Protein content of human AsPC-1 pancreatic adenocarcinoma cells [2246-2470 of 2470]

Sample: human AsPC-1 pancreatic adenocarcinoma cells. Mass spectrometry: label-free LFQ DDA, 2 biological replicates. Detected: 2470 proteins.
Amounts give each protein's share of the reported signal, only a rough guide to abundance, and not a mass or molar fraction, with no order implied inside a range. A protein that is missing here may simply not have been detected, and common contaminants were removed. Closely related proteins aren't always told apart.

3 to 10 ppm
gene,accession,name
A1CF,Q9NQ94,APOBEC1 complementation factor
ABCC1,P33527,Multidrug resistance-associated protein 1
ABI2,Q9NYB9,Abl interactor 2
ABR,Q12979,Active breakpoint cluster region-related protein
ABRAXAS2,Q15018,BRISC complex subunit Abraxas 2
ACAD8,Q9UKU7,"Isobutyryl-CoA dehydrogenase, mitochondrial"
ACOT8,O14734,Acyl-coenzyme A thioesterase 8
ACTR1B,P42025,Beta-centractin
AFDN,P55196,Afadin
AJUBA,Q96IF1,LIM domain-containing protein ajuba
AKAP13,Q12802,A-kinase anchor protein 13
ARHGEF28,Q8N1W1,Rho guanine nucleotide exchange factor 28
ARHGEF7,Q14155,Rho guanine nucleotide exchange factor 7
ARL6IP4,Q66PJ3,ADP-ribosylation factor-like protein 6-interacting protein 4
ARMC10,Q8N2F6,Armadillo repeat-containing protein 10
ARSA,P15289,Arylsulfatase A
ATP2C1,P98194,Calcium-transporting ATPase type 2C member 1
AUP1,Q9Y679,Lipid droplet-regulating VLDL assembly factor AUP1
BABAM1,Q9NWV8,BRISC and BRCA1-A complex member 1
BABAM2,Q9NXR7,BRISC and BRCA1-A complex member 2
BCL9L,Q86UU0,B-cell CLL/lymphoma 9-like protein
BRCC3,P46736,Lys-63-specific deubiquitinase BRCC36
C12orf57,Q99622,Protein C10
CASP8,Q14790,Caspase-8
CCNK,O75909,Cyclin-K
CDIPT,O14735,CDP-diacylglycerol--inositol 3-phosphatidyltransferase
CFAP20,Q9Y6A4,Cilia- and flagella-associated protein 20
CHCHD4,Q8N4Q1,Mitochondrial intermembrane space import and assembly protein 40
CHD1,O14646,Chromodomain-helicase-DNA-binding protein 1
CHMP1A,Q9HD42,Charged multivesicular body protein 1a
CLUH,K7EIG1,Clustered mitochondria homolog
COG4,Q9H9E3,Conserved oligomeric Golgi complex subunit 4
CTCF,P49711,Transcriptional repressor CTCF
CYB5R2,Q6BCY4,NADH-cytochrome b5 reductase 2
D2HGDH,Q8N465,"D-2-hydroxyglutarate dehydrogenase, mitochondrial"
DCUN1D1,Q96GG9,DCN1-like protein 1
DCXR,Q7Z4W1,L-xylulose reductase
DGLUCY,Q7Z3D6,"D-glutamate cyclase, mitochondrial"
DHTKD1,Q96HY7,2-oxoadipate dehydrogenase complex component E1
DLG3,Q92796,Disks large homolog 3
DNAJC19,Q96DA6,Mitochondrial import inner membrane translocase subunit TIM14
DNAJC25/GNG10,Q9H1X3,DnaJ homolog subfamily C member 25
DR1,Q01658,Protein Dr1
DTX3L,Q8TDB6,E3 ubiquitin-protein ligase DTX3L
EEF2K,O00418,Eukaryotic elongation factor 2 kinase
EFL1,Q7Z2Z2,Elongation factor-like GTPase 1
EHBP1L1,Q8N3D4,EH domain-binding protein 1-like protein 1
EMC1,Q8N766,ER membrane protein complex subunit 1
ENOSF1,Q7L5Y1,Mitochondrial enolase superfamily member 1
EPHX2,P34913,Bifunctional epoxide hydrolase 2
ERI1,Q8IV48,3'-5' exoribonuclease 1
EXOSC1,Q9Y3B2,Exosome complex component CSL4
EXOSC2,Q13868,Exosome complex component RRP4
EXOSC7,Q15024,Exosome complex component RRP42
FAM83B,Q5T0W9,Protein FAM83B
FDFT1,P37268,Squalene synthase
FKBP15,Q5T1M5,FK506-binding protein 15
FUNDC2,Q9BWH2,FUN14 domain-containing protein 2
GALM,Q96C23,Galactose mutarotase
GALNT4,Q8N4A0,Polypeptide N-acetylgalactosaminyltransferase 4
GCC2,Q8IWJ2,GRIP and coiled-coil domain-containing protein 2
GCNT3,O95395,"Beta-1,3-galactosyl-O-glycosyl-glycoprotein beta-1,6-N-acetylglucosaminyltransferase 3"
GFER,P55789,FAD-linked sulfhydryl oxidase ALR
GGH,Q92820,Gamma-glutamyl hydrolase
GIT1,Q9Y2X7,ARF GTPase-activating protein GIT1
GLYR1,Q49A26,Cytokine-like nuclear factor N-PAC
GOLGA2,Q08379,Golgin subfamily A member 2
GPKOW,Q92917,G-patch domain and KOW motifs-containing protein
GPX4,P36969,Phospholipid hydroperoxide glutathione peroxidase GPX4
GULP1,Q9UBP9,PTB domain-containing engulfment adapter protein 1
HARS2,P49590,"Histidine--tRNA ligase, mitochondrial"
HDDC2,Q7Z4H3,5'-deoxynucleotidase HDDC2
HDHD2,Q9H0R4,Haloacid dehalogenase-like hydrolase domain-containing protein 2
HERC4,Q5GLZ8,Probable E3 ubiquitin-protein ligase HERC4
HGH1,Q9BTY7,Protein HGH1 homolog
HSF1,Q00613,Heat shock factor protein 1
HSPBP1,Q9NZL4,Hsp70-binding protein 1
INPP5K,Q9BT40,Inositol polyphosphate 5-phosphatase K
IWS1,Q96ST2,Protein IWS1 homolog
LARP7,Q4G0J3,La-related protein 7
LPGAT1,Q92604,Acyl-CoA:lysophosphatidylglycerol acyltransferase 1
LRRFIP2,Q9Y608,Leucine-rich repeat flightless-interacting protein 2
LSG1,Q9H089,Large subunit GTPase 1 homolog
LUC7L,Q9NQ29,Putative RNA-binding protein Luc7-like 1
LYPLAL1,Q5VWZ2,Lysophospholipase-like protein 1
MAGED2,Q9UNF1,Melanoma-associated antigen D2
MARCHF5,Q9NX47,E3 ubiquitin-protein ligase MARCHF5
MFSD6,Q6ZSS7,Major facilitator superfamily domain-containing protein 6
MGME1,Q9BQP7,Mitochondrial genome maintenance exonuclease 1
MICU1,Q9BPX6,"Calcium uptake protein 1, mitochondrial"
MICU2,Q8IYU8,"Calcium uptake protein 2, mitochondrial"
MLKL,Q8NB16,Mixed lineage kinase domain-like protein
MOGS,Q13724,Mannosyl-oligosaccharide glucosidase
MPG,P29372,DNA-3-methyladenine glycosylase
MPZL1,O95297,Myelin protein zero-like protein 1
MRPL39,Q9NYK5,Large ribosomal subunit protein mL39
MRPL4,Q9BYD3,Large ribosomal subunit protein uL4m
MRPL40,Q9NQ50,Large ribosomal subunit protein mL40
MRPL47,Q9HD33,Large ribosomal subunit protein uL29m
MRPL54,Q6P161,Large ribosomal subunit protein mL54
MRPS15,P82914,Small ribosomal subunit protein uS15m
MRPS18A,Q9NVS2,Large ribosomal subunit protein mL66
MTIF2,P46199,"Translation initiation factor IF-2, mitochondrial"
NAA20,P61599,N-alpha-acetyltransferase 20
NADK2,Q4G0N4,"NAD kinase 2, mitochondrial"
NAT1,P18440,Arylamine N-acetyltransferase 1
NBN,O60934,Nibrin
NCSTN,Q92542,Nicastrin
NDE1,Q9NXR1,Nuclear distribution protein nudE homolog 1
NDUFA10,O95299,"NADH dehydrogenase [ubiquinone] 1 alpha subcomplex subunit 10, mitochondrial"
NDUFA9,Q16795,"NADH dehydrogenase [ubiquinone] 1 alpha subcomplex subunit 9, mitochondrial"
NDUFS5,O43920,NADH dehydrogenase [ubiquinone] iron-sulfur protein 5
NIPBL,Q6KC79,Nipped-B-like protein
NMRAL1,Q9HBL8,NmrA-like family domain-containing protein 1
NOC4L,Q9BVI4,Nucleolar complex protein 4 homolog
NOL9,Q5SY16,Polynucleotide 5'-hydroxyl-kinase NOL9
NT5DC3,Q86UY8,5'-nucleotidase domain-containing protein 3
NUBP2,Q9Y5Y2,Cytosolic Fe-S cluster assembly factor NUBP2
NUDT15,Q9NV35,Nucleotide triphosphate diphosphatase NUDT15
NUDT2,P50583,Bis(5'-nucleosyl)-tetraphosphatase [asymmetrical]
NXN,Q6DKJ4,Nucleoredoxin
OGA,O60502,Protein O-GlcNAcase
OGT,O15294,UDP-N-acetylglucosamine--peptide N-acetylglucosaminyltransferase 110 kDa subunit
OSBPL10,Q9BXB5,Oxysterol-binding protein-related protein 10
OSBPL9,Q96SU4,Oxysterol-binding protein-related protein 9
PALS2,Q9NZW5,Protein PALS2
PAPOLA,P51003,Poly(A) polymerase alpha
PCCB,P05166,"Propionyl-CoA carboxylase beta chain, mitochondrial"
PELP1,Q8IZL8,"Proline-, glutamic acid- and leucine-rich protein 1"
PEX14,O75381,Peroxisomal membrane protein PEX14
PEX19,P40855,Peroxisomal biogenesis factor 19
PGGT1B,P53609,Geranylgeranyl transferase type-1 subunit beta
PLCG2,P16885,"1-phosphatidylinositol 4,5-bisphosphate phosphodiesterase gamma-2"
PMVK,Q15126,Phosphomevalonate kinase
PNMA2,Q9UL42,Paraneoplastic antigen Ma2
PNPLA6,Q8IY17,Patatin-like phospholipase domain-containing protein 6
POLDIP3,Q9BY77,Polymerase delta-interacting protein 3
PPFIBP1,Q86W92,Liprin-beta-1
PPIL4,Q8WUA2,Peptidyl-prolyl cis-trans isomerase-like 4
PPL,O60437,Periplakin
PPP1R10,Q96QC0,Serine/threonine-protein phosphatase 1 regulatory subunit 10
PPP1R13L,Q8WUF5,RelA-associated inhibitor
PPP1R8,Q12972,Nuclear inhibitor of protein phosphatase 1
PPP4R1,Q8TF05,Serine/threonine-protein phosphatase 4 regulatory subunit 1
PPP6C,O00743,Serine/threonine-protein phosphatase 6 catalytic subunit
PRPSAP1,Q14558,Phosphoribosyl pyrophosphate synthase-associated protein 1
PRR15,Q8IV56,Proline-rich protein 15
PRXL2B,Q8TBF2,Prostamide/prostaglandin F synthase
PSMG1,O95456,Proteasome assembly chaperone 1
PSMG2,Q969U7,Proteasome assembly chaperone 2
PSPH,P78330,Phosphoserine phosphatase
PTK2B,Q14289,Protein-tyrosine kinase 2-beta
PUS1,Q9Y606,Pseudouridylate synthase 1 homolog
RAB8A,P61006,Ras-related protein Rab-8A
RABGAP1,Q9Y3P9,Rab GTPase-activating protein 1
RBBP5,Q15291,Retinoblastoma-binding protein 5
RBMS1/RBMS3,P29558,"RNA-binding motif, single-stranded-interacting protein 1"
RBPMS,Q93062,RNA-binding protein with multiple splicing
RFC3,P40938,Replication factor C subunit 3
RHOF,Q9HBH0,Rho-related GTP-binding protein RhoF
RIOK3,O14730,Serine/threonine-protein kinase RIO3
RNF126,Q9BV68,E3 ubiquitin-protein ligase RNF126
RNF149,Q8NC42,E3 ubiquitin-protein ligase RNF149
RRAGA/RRAGB,Q7L523,Ras-related GTP-binding protein A
RRAS2,P62070,Ras-related protein R-Ras2
RTCA,O00442,RNA 3'-terminal phosphate cyclase
SAMD9,Q5K651,Sterile alpha motif domain-containing protein 9
SCYL2,Q6P3W7,SCY1-like protein 2
SDHAF3,Q9NRP4,"Succinate dehydrogenase assembly factor 3, mitochondrial"
SEZ6L2,Q6UXD5,Seizure 6-like protein 2
SIRT5,Q9NXA8,"NAD-dependent protein deacylase sirtuin-5, mitochondrial"
SLC67A1,Q96BI1,Solute carrier family 67 member A1
SNAP29,O95721,Synaptosomal-associated protein 29
SRP19,P09132,Signal recognition particle 19 kDa protein
STEAP2,Q8NFT2,Metalloreductase STEAP2
SUPV3L1,Q8IYB8,"ATP-dependent RNA helicase SUPV3L1, mitochondrial"
SYMPK,Q92797,Symplekin
TAX1BP1,Q86VP1,Tax1-binding protein 1
TBC1D9B,Q66K14,TBC1 domain family member 9B
TFB2M,Q9H5Q4,"Dimethyladenosine transferase 2, mitochondrial"
THNSL1,Q8IYQ7,Threonine synthase-like 1
TMEM164,Q5U3C3,Transmembrane protein 164
TMEM165,Q9HC07,Putative divalent cation/proton antiporter TMEM165
TOP2B,Q02880,DNA topoisomerase 2-beta
TRAPPC11,Q7Z392,Trafficking protein particle complex subunit 11
TRIM56,Q9BRZ2,E3 ubiquitin-protein ligase TRIM56
TRMT61B,Q9BVS5,"tRNA (adenine(58)-N(1))-methyltransferase, mitochondrial"
TRRAP,Q9Y4A5,Transformation/transcription domain-associated protein
UBA5,Q9GZZ9,Ubiquitin-like modifier-activating enzyme 5
UBE2Z,Q9H832,Ubiquitin-conjugating enzyme E2 Z
UBLCP1,Q8WVY7,Ubiquitin-like domain-containing CTD phosphatase 1
USH1C,Q9Y6N9,Harmonin
USP15,Q9Y4E8,Ubiquitin carboxyl-terminal hydrolase 15
UTP3,Q9NQZ2,Something about silencing protein 10
VPS25,Q9BRG1,Vacuolar protein-sorting-associated protein 25
VPS37B,Q9H9H4,Vacuolar protein sorting-associated protein 37B
VPS4A,Q9UN37,Vacuolar protein sorting-associated protein 4A
VSIG10,Q8N0Z9,V-set and immunoglobulin domain-containing protein 10
WASL,O00401,Actin nucleation-promoting factor WASL
WDR33,Q9C0J8,pre-mRNA 3' end processing protein WDR33
YTHDC1,Q96MU7,YTH domain-containing protein 1

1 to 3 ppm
gene,accession,name
ARHGAP27,Q6ZUM4,Rho GTPase-activating protein 27
DCUN1D3,Q8IWE4,DCN1-like protein 3
ERBB2,P04626,Receptor tyrosine-protein kinase erbB-2
FAM234A,Q9H0X4,Protein FAM234A
MON2,Q7Z3U7,Protein MON2 homolog
MTOR,P42345,Serine/threonine-protein kinase mTOR
NGEF,Q8N5V2,Ephexin-1
NOS1AP,O75052,Carboxyl-terminal PDZ ligand of neuronal nitric oxide synthase protein
OXR1,Q8N573,Oxidation resistance protein 1
PATL1,Q86TB9,Protein PAT1 homolog 1
PEX11B,O96011,Peroxisomal membrane protein 11B
PHRF1,Q9P1Y6,PHD and RING finger domain-containing protein 1
PNO1,Q9NRX1,RNA-binding protein PNO1
PPP1R21,Q6ZMI0,Protein phosphatase 1 regulatory subunit 21
PRORP,O15091,Mitochondrial ribonuclease P catalytic subunit
RCOR1,Q9UKL0,REST corepressor 1
SNX15,Q9NRS6,Sorting nexin-15
TMEM120A,Q9BXJ8,Transmembrane protein 120A
TNRC6B,Q9UPQ9,Trinucleotide repeat-containing gene 6B protein
TPCN1,Q9ULQ1,Two pore channel protein 1
TXNIP,Q9H3M7,Thioredoxin-interacting protein
VPS11,Q9H270,Vacuolar protein sorting-associated protein 11 homolog

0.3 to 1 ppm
gene_name,accession,description
GFM2,Q969S9,"Ribosome-releasing factor 2, mitochondrial"

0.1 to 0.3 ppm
gene,protein_id,protein
UTP20,O75691,Small subunit processome component 20 homolog